Title: Pleurotus ostreatus UBC core domain-containing protein (PLEOSDRAFT_1087809)

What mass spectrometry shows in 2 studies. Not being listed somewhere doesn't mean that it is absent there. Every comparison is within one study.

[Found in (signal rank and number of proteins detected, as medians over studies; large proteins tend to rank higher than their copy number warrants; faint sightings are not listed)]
  cultured cells — #1400 of 3500 (2 studies, 710 to 2000)

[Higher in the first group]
  Pleurotus ostreatus mycelium grown in submerged culture; xylose only vs glucose only as carbon source: 3.8x (n=2)
  Pleurotus ostreatus mycelium grown in submerged culture; 30% glucose/70% xylose vs glucose only as carbon source: 1.6x (n=2)